**ADH1 (Alcohol dehydrogenase 1) in Oryctolagus cuniculus [Q03505]**

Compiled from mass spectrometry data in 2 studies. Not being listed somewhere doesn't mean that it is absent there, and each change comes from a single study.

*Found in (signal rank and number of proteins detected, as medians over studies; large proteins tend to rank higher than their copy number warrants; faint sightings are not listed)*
- liver (Oryctolagus cuniculus with Rabbit haemorrhagic disease virus)	rank 4 of 1200 (1 study)
- liver	rank 7 of 1100 (1 study)
- heart left ventricle	rank 2000 of 4300 (1 study)